Mus musculus RAS guanyl-releasing protein 2 (Rasgrp2)

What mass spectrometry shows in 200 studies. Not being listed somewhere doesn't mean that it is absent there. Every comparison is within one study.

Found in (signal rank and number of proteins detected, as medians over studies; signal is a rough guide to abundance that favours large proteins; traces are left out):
• bone marrow inflammatory monocytes [rank 780 of 6700 (1 study)]
• AML cells [rank 910 of 5600 (1 study)]
• striatum [rank 960 of 5400 (8 studies, middle half 900 to 1300)]
• naive CD4+ T cells [rank 810 of 3500 (4 studies, 450 to 940)]
• spleen T cells [rank 850 of 3300 (1 study)]
• bone marrow monocytes [rank 1000 of 4100 (1 study)]
• blood progenitor cells [rank 1500 of 8300 (1 study)]
• mesangial cells [rank 990 of 3500 (1 study)]
• lung neutrophils [rank 1100 of 4000 (2 studies, 970 to 1200)]
• synovial fluid cells [rank 990 of 3100 (1 study)]
• spleen B cells [rank 1400 of 5900 (2 studies, 1300 to 1500)]
• bone marrow pro/pre-B cells [rank 1200 of 4200 (1 study)]
• T-cell blasts [rank 1200 of 4100 (1 study)]
• CD8+ T cells [rank 1600 of 6700 (10 studies, middle half 1300 to 3600)]
• splenic red pulp macrophages [rank 1600 of 6400 (1 study)]
• B cells [rank 1400 of 4700 (2 studies, 1200 to 1500)]
• activated splenocytes [rank 1400 of 5000 (1 study)]
• Hoxb8 progenitor cells [rank 1400 of 4800 (1 study)]
• pre-B cells [rank 1200 of 3100 (1 study)]
• bone marrow neutrophils [rank 1300 of 4000 (3 studies, 490 to 1400)]
• blood myeloid cells [rank 1700 of 6000 (1 study)]
• forearm bone [rank 1800 of 6400 (1 study)]
• Hoxb8-derived neutrophils [rank 1400 of 3900 (1 study)]
• peritoneal exudate cells [rank 1600 of 4700 (1 study)]
• peritoneal macrophages [rank 1900 of 6800 (1 study)]
• CD4+ T cells [rank 1800 of 6100 (9 studies, middle half 1300 to 2400)]
• bone marrow [rank 1600 of 4400 (4 studies, 1400 to 2600)]
• liver endothelial cells [rank 1500 of 4100 (1 study)]
• lineage-negative bone marrow cells [rank 1500 of 4000 (1 study)]
• femur [rank 1900 of 6200 (1 study)]
• naive CD8+ T cells [rank 1700 of 4700 (2 studies, 860 to 2500)]
• primary neurons [rank 2300 of 9200 (1 study)]
• blood basophils [rank 1500 of 3700 (1 study)]
• kidney glomerulus [rank 2400 of 8800 (1 study)]
• pelvis [rank 2000 of 6100 (1 study)]
• spleen [rank 2100 of 6300 (12 studies, middle half 1400 to 2300)]
• calvaria [rank 1700 of 4600 (1 study)]
• mixed forebrain culture [rank 1500 of 3300 (1 study)]
• T cells [rank 2000 of 6100 (3 studies, 1700 to 2300)]
• caudate putamen [rank 1000 of 1500 (1 study)]
• hematopoietic progenitor cells [rank 2200 of 6600 (1 study)]
• cytotoxic T cells [rank 2300 of 6600 (5 studies, 1500 to 2500)]
• glomeruli [rank 2700 of 9700 (1 study)]
• subcutaneous adipose tissue [rank 2600 of 8700 (1 study)]
• marginal zone B cells [rank 2000 of 4900 (1 study)]
• splenic marginal zone B cells [rank 2000 of 4900 (1 study)]
• midbrain [rank 2100 of 5100 (1 study)]
• cerebral cortex [rank 2500 of 6800 (6 studies, 1700 to 4000)]
• nucleus accumbens [rank 1900 of 3600 (2 studies, 1300 to 2500)]
• activated CD4+ T cells [rank 2200 of 4600 (2 studies, 1900 to 2400)]
• visceral adipose tissue [rank 3100 of 8700 (1 study)]
• activated B cells [rank 2900 of 7800 (2 studies, 2200 to 3600)]
• natural killer cells [rank 2300 of 4600 (1 study)]
• induced regulatory T cells [rank 2100 of 3800 (1 study)]
• Hoxb8-FL cells [rank 1700 of 2600 (1 study)]
• thymus [rank 3000 of 7800 (3 studies, 2200 to 5000)]
• heart [rank 2700 of 6200 (4 studies, 1700 to 5000)]
• spinal cord macrophages [rank 3200 of 8400 (1 study)]
• hippocampal neurons [rank 3000 of 7300 (2 studies, 2300 to 3700)]
• cortico-hippocampal neurons [rank 2200 of 3800 (1 study)]
• liver sinusoidal endothelial cells [rank 2900 of 6500 (1 study)]
• brain [rank 2800 of 6100 (25 studies, middle half 2000 to 3500)]
• thoracic aorta [rank 3200 of 7900 (1 study)]
• ventral tegmental area [rank 2100 of 3200 (1 study)]
• thalamus [rank 3500 of 8800 (1 study)]
• hippocampus [rank 2600 of 4500 (9 studies, middle half 1600 to 2900)]
• lung tumor [rank 3000 of 5500 (1 study)]
• glomerulus [rank 3200 of 6100 (3 studies, 2800 to 3500)]
• brown adipose tissue [rank 3600 of 7900 (1 study)]
• heart left ventricle [rank 3000 of 5100 (1 study)]
• Ba/F3 cells [rank 3000 of 5300 (2 studies, 2600 to 3500)]
• lung [rank 3300 of 6300 (13 studies, middle half 2700 to 3900)]
• glomerular endothelial cells [rank 2700 of 4000 (1 study)]
• brainstem [rank 3000 of 5000 (2 studies, 2200 to 3700)]
• peritoneal mast cells [rank 2900 of 4700 (1 study)]
• hypothalamus [rank 3500 of 6700 (4 studies, 2100 to 4500)]
• prefrontal cortex [rank 3400 of 6200 (1 study)]
• cortex [rank 2800 of 4200 (1 study)]
• cerebellum [rank 3400 of 6000 (1 study)]
• cortical neurons [rank 3200 of 5200 (6 studies, 1300 to 5000)]
• right atrium [rank 3400 of 5500 (1 study)]
• liver-recruited macrophages [rank 3200 of 4600 (1 study)]
• leukemia stem cells [rank 3600 of 6100 (2 studies, 2100 to 5100)]
• liver [rank 3900 of 6500 (11 studies, middle half 3500 to 4300)]
• kidney [rank 5000 of 11000 (1 study)]
• embryonic stem cells [rank 4100 of 6800 (2 studies, 3500 to 4800)]
• preosteoclasts [rank 3800 of 5600 (1 study)]
• forebrain [rank 4500 of 7600 (1 study)]
• Th2 cells [rank 4600 of 7100 (1 study)]
• brain endothelial cells [rank 4700 of 7200 (1 study)]
• colon [rank 5000 of 7500 (1 study)]
• bone marrow-derived macrophages [rank 5200 of 7800 (1 study)]

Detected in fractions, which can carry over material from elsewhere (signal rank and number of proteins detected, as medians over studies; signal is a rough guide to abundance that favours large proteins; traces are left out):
• T-cell blasts, T-cell immunological synaptosomes [rank 200 of 3300 (1 study)]
• blood plasma, extracellular vesicles [rank 190 of 1500 (1 study)]
• cortical neuron neurites, neurites [rank 580 of 4500 (1 study)]
• striatum, synaptosomes [rank 930 of 7800 (1 study)]
• spleen, integral membranes [rank 530 of 2200 (1 study)]
• bone marrow, cytoplasm [rank 1500 of 7300 (1 study)]
• T-cell blasts, exosomes [rank 1000 of 3500 (1 study)]
• cortical neuron soma, soma [rank 1400 of 5800 (1 study)]
• lung, nuclear extract [rank 1600 of 7400 (1 study)]
• cerebral cortex, synaptoneurosomes [rank 2400 of 8600 (1 study)]

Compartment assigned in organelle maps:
• cytoplasm [liver]

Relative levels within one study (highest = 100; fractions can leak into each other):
• mesangial cells 100, glomerular endothelial cells 16
• spleen 100, lung 63, thymus 34
• brain 100, liver 39, kidney 31
• bone marrow 100, spleen 97, lung 59, brain 43, down to large intestine 24
• striatum 100, frontal cortex 68, tectum 64, olfactory bulb 57, down to cerebellum 23

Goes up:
• Myc knockout vs control, in splenic follicular B cells from mice, sorted and activated in culture with anti-IgM and IL-4 for 24 h: 1.6-fold (n=3)
• MYCi361 vs untreated, both activated, in primary B cells from mouse lymph nodes: 1.6-fold (n=3)
• TLR9 ligand added vs none, in wild-type B cells stimulated with anti-IgM and anti-CD40, in splenic CD23+ B cells from mice, purified and stimulated in vitro: 2.3-fold (n=4)
• TLR9 ligand added vs none, in Rock1 knockout B cells stimulated with anti-IgM and anti-CD40, in splenic CD23+ B cells from mice, purified and stimulated in vitro: 2.5-fold (n=4)
• leukemia with heterozygous mutant IL7R vs control pro/pre-B cells, in sorted CD45-intermediate B220-intermediate IgM-negative pro- and pre-B cell precursors from bone marrow of mice: 2.1-fold (n=3)
• leukemia with homozygous mutant IL7R vs control pro/pre-B cells, in sorted CD45-intermediate B220-intermediate IgM-negative pro- and pre-B cell precursors from bone marrow of mice: 2.1-fold (n=3)
• Pex2 knockout vs control, in brainstem of 10-day-old mice: 1.5-fold (n=5)
• high-fat diet vs normal chow diet, in liver of mice: 1.5-fold (n=8)
• cerulein-induced acute pancreatitis vs sham, in pancreas of mice: 2.2-fold (n=6)
• 4 weeks vs 1 week of age, in spleen of C57BL/6J mice: 1.8-fold (n=10)
• fluvastatin pre-treatment vs none, both LPS + IL-4 in normal medium, in splenic B cells from adult C57BL/6J mice: 1.7-fold (n=4)

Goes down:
• LPS + IL-4 stimulation vs naive, in primary B cells from mouse lymph nodes, activated in culture: 3.1-fold (n=3)
• activated vs naive, in primary B cells from mouse lymph nodes: 4-fold (n=3)
• LPS and IL-4 (24 h) vs naive, in CD19+ B cells sorted from lymph nodes of adult C57BL/6 mice: 2.3-fold (n=3)
• anti-CD40 (40 h) vs naive, in B cells purified from lymph nodes of adult C57BL/6 mice: 1.8-fold (n=3)
• anti-CD40 + IL-4 (40 h) vs naive, in B cells purified from lymph nodes of adult C57BL/6 mice: 5.4-fold (n=3)
• anti-IgM (40 h) vs naive, in B cells purified from lymph nodes of adult C57BL/6 mice: 10-fold (n=3)
• anti-IgM + anti-CD40 (40 h) vs naive, in B cells purified from lymph nodes of adult C57BL/6 mice: 17-fold (n=3); this study has 2 more such comparisons
• GATA-2 -77 enhancer mutant vs wild type, in FACS-sorted blood progenitor cells from mice: 1.6-fold (n=3)
• Compound 27 Elovl1 inhibitor (5 days) vs vehicle, in cytoplasmic fraction of bone marrow cells from INR leukemic mice co-cultured with bone marrow endothelial cells: 1.8-fold (n=3)
• Compound 27 Elovl1 inhibitor (7 days) vs vehicle, in membrane fraction of bone marrow cells from INR leukemic mice co-cultured with bone marrow endothelial cells: 1.9-fold (n=3)
• 4 weeks vs 1 week of age, in brain of C57BL/6J mice: 3.2-fold (n=9)
• CD3/CD28 activation for 24 h vs non-stimulated, empty vector, in primary CD4+ T cells from mice transduced with an empty vector: 3.1-fold (n=4)
• CD3/CD28 activation for 48 h vs non-stimulated, empty vector, in primary CD4+ T cells from mice transduced with an empty vector: 7.4-fold (n=4)
• Dot1l knockout vs wild type, in mouse CD8 T cells activated and expanded in culture for 8 days: 1.6-fold (n=4)
• SGC-0946 vs DMSO, in mouse CD8 T cells activated and expanded in culture for 8 days: 1.5-fold (n=4)
• CD3/CD28 stimulation for 48 h vs not stimulated, Foxk1 knockout, in CD8+ T cells from wild-type mice: 7.7-fold (n=4)
• Coxiella burnetii infection vs uninfected, in extracellular vesicles from J774 mouse macrophage cultures: 1.6-fold
• hepatocyte Tsc1 knockout with RagA GTP vs wild type, in livers of adult female mice after 24 h fasting: 1.4-fold (n=4)
• bleomycin-induced fibrosis at day 28 vs healthy day 0, in lung tissue of mice: 1.6-fold (n=4)
• 24 h activation with anti-CD3/CD28 vs resting, young mice, in naive CD4+ T cells purified from spleens of mice: 18-fold (n=3)
• activated (CD11a-positive) vs control (CD11a-negative) CD4+ T cells, in P2rx7 knockout mice, in flow-sorted splenic CD4+ T cells from Plasmodium chabaudi-infected mice at day 6 of infection: 2.8-fold (n=3)
• cold (5 °C) vs thermoneutral (30 °C), 3 weeks, in subcutaneous white adipose tissue of male C57BL/6J mice: 1.6-fold (n=5)
• hypoxia vs normoxia, wild type, in murine T cells: 1.6-fold (n=4)

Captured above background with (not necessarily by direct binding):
• CD5-OST pull-down vs wild-type control pull-down, not stimulated, in Strep-Tactin pull-downs from short-term expanded primary CD4+ T cells of mice: 8-fold (n=3)
• CD5-OST pull-down vs wild-type control pull-down, anti-CD3 and anti-CD4 stimulation for 30 s, in Strep-Tactin pull-downs from short-term expanded primary CD4+ T cells of mice: 3-fold (n=3)
• CD5-OST pull-down vs wild-type control pull-down, anti-CD3 and anti-CD4 stimulation for 120 s, in Strep-Tactin pull-downs from short-term expanded primary CD4+ T cells of mice: 3.9-fold (n=3)
• RLTPR-OST pull-down vs untagged wild-type control, pervanadate for 5 min, in Strep-Tactin pull-downs from expanded primary mouse CD4+ T cells: 5.3-fold (n=3)
• CD3ζ-OST pull-down vs untagged control, both stimulated with N4 for 30 s, in Strep-Tactin pull-downs from short-term expanded OT-I CD8+ T cells of mice: 3.7-fold (n=3)
• anti-α1 IP vs anti-Gria2/3 control IP, in immunoprecipitates from mouse olfactory bulb extract: 2.1-fold (n=4)

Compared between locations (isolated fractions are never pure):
• brain capillary fraction vs whole brain lysate, in Mus musculus: 2.2-fold lower (n=4)
• isolated brain endothelial cells vs full brain tissue, in Mus musculus: 2.4-fold lower (n=4)
• cerebellum vs frontal cortex, in Mus musculus: 2.9-fold lower (n=8)
• dorsal spinal cord vs dorsal root ganglia, in Mus musculus: quantified only in Spinal cord (n=6)
• kidney vs brain, in Mus musculus: 3.3-fold lower (n=2)
• liver vs brain, in Mus musculus: 2.6-fold lower (n=2)
• lung vs kidney, in Mus musculus: quantified only in lung (n=3)
• lung vs liver, ZT7, in Mus musculus nuclear extract: 6.9-fold higher (n=3)
• lung vs liver, ZT10, in Mus musculus nuclear extract: 5.9-fold higher (n=3)
• mesangial cells vs endothelial cells, in Mus musculus: 6.1-fold higher (n=5)
• pDC vs cDC1, in Mus musculus: 2.2-fold higher (n=4)
• podocytes vs endothelial cells, in Mus musculus: quantified only in endothelial (n=5)
• TIS vs parental cell lysate, in Mus musculus T-cell blasts: 18-fold higher (n=3)
• TIS vs parental cell lysate, in Mus musculus T-cell blasts: 15-fold higher (n=3)
• thymus vs spleen, in Mus musculus: 3.1-fold lower (n=3)

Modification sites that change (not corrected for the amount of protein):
• S116 phosphorylation (Q9QUG9): TrkC D240A;D242A knock-in vs wild type, in cortex of 4-6 week-old mice: 1.4-fold lower (n=4)
• S554 phosphorylation (Q9QUG9): JAK2 V617F vs wild-type JAK2, both untreated, in mouse Ba/F3 pro-B cells expressing JAK2: 5.8-fold higher (n=4)
• S554 phosphorylation (Q9QUG9): EPO vs untreated, wild-type JAK2, in mouse Ba/F3 pro-B cells expressing JAK2: 7.7-fold higher (n=4)
• S554 phosphorylation (Q9QUG9): ruxolitinib and EPO vs EPO alone, wild-type JAK2, in mouse Ba/F3 pro-B cells expressing JAK2: 14-fold lower (n=4)
• S554 phosphorylation (Q9QUG9): quizartinib (24 h) vs untreated, in mouse Ba/F3 cells expressing FLT3-ITD with the insertion in the juxtamembrane domain: 3.7-fold lower (n=4)
• S554 phosphorylation (Q9QUG9): quizartinib (24 h) vs untreated, in mouse Ba/F3 cells expressing FLT3-ITD with the insertion in the tyrosine kinase domain: 3.6-fold lower (n=4)
• S556 phosphorylation (Q9QUG9): 4OHT induction of cRAF-ErT2 (2 h) vs non-induced, both with DMSO, in Erk1-knockout, Erk2-null mouse embryonic stem cells expressing analogue-sensitive Erk2 Q103A and inducible cRAF-ErT2: 1.7-fold higher (n=3)
• S556 phosphorylation (Q9QUG9): 1-NM-PP1 vs DMSO pretreatment, both with 4OHT induction, in Erk1-knockout, Erk2-null mouse embryonic stem cells expressing analogue-sensitive Erk2 Q103A and inducible cRAF-ErT2: 1.8-fold lower (n=3)
• S563 phosphorylation (Q9QUG9): JAK2 V617F vs wild-type JAK2, both untreated, in mouse Ba/F3 pro-B cells expressing JAK2: 1.8-fold higher (n=4)
• S563 phosphorylation (Q9QUG9): EPO vs untreated, wild-type JAK2, in mouse Ba/F3 pro-B cells expressing JAK2: 2.8-fold higher (n=4)
• S563 phosphorylation (Q9QUG9): MEK inhibitor vs DMSO, in mouse Ba/F3 pro-B cells expressing JAK2 V617F: 31-fold lower (n=4)
• S563 phosphorylation (Q9QUG9): quizartinib (24 h) vs untreated, in mouse Ba/F3 cells expressing FLT3-ITD with the insertion in the tyrosine kinase domain: 4.7-fold lower (n=4)
• S563 phosphorylation (Q9QUG9): 1-NM-PP1 vs DMSO pretreatment, both with 4OHT induction, in Erk1-knockout, Erk2-null mouse embryonic stem cells expressing analogue-sensitive Erk2 Q103A and inducible cRAF-ErT2: 1.7-fold lower (n=3)
• S565 phosphorylation (Q9QUG9): JAK2 V617F vs wild-type JAK2, both untreated, in mouse Ba/F3 pro-B cells expressing JAK2: 6.7-fold higher (n=4)
• S565 phosphorylation (Q9QUG9): EPO vs untreated, wild-type JAK2, in mouse Ba/F3 pro-B cells expressing JAK2: 7-fold higher (n=4)
• S565 phosphorylation (Q9QUG9): ruxolitinib and EPO vs EPO alone, wild-type JAK2, in mouse Ba/F3 pro-B cells expressing JAK2: quantified only in WT EPO (n=4)
• S565 phosphorylation (Q9QUG9): MEK inhibitor vs DMSO, in mouse Ba/F3 pro-B cells expressing JAK2 V617F: 7.3-fold lower (n=4)
• S565 phosphorylation (Q9QUG9): 72 h of epiblast-like cell induction vs untreated, in mouse embryonic stem cells (E14TG2a) differentiated towards epiblast-like cells: 2.9-fold higher (n=4)
• S565 phosphorylation (Q9QUG9): 4OHT induction of cRAF-ErT2 (2 h) vs non-induced, both with DMSO, in Erk1-knockout, Erk2-null mouse embryonic stem cells expressing analogue-sensitive Erk2 Q103A and inducible cRAF-ErT2: 1.5-fold higher (n=3)
• S565 phosphorylation (Q9QUG9): 1-NM-PP1 vs DMSO pretreatment, both with 4OHT induction, in Erk1-knockout, Erk2-null mouse embryonic stem cells expressing analogue-sensitive Erk2 Q103A and inducible cRAF-ErT2: 1.8-fold lower (n=3)
• S575 phosphorylation (Q9QUG9): N4 peptide-MHC-I tetramer (30 s) vs unstimulated, in short-term expanded OT-I CD8+ T cells from mouse lymph nodes and spleens, cultured with anti-CD3/anti-CD28 and IL-2: 11-fold higher (n=3)
• S575 phosphorylation (Q9QUG9): N4 peptide-MHC-I tetramer (300 s) vs unstimulated, in short-term expanded OT-I CD8+ T cells from mouse lymph nodes and spleens, cultured with anti-CD3/anti-CD28 and IL-2: 9.1-fold higher (n=3)
• S575 phosphorylation (Q9QUG9): N4 peptide-MHC-I tetramer (600 s) vs unstimulated, in short-term expanded OT-I CD8+ T cells from mouse lymph nodes and spleens, cultured with anti-CD3/anti-CD28 and IL-2: 12-fold higher (n=3)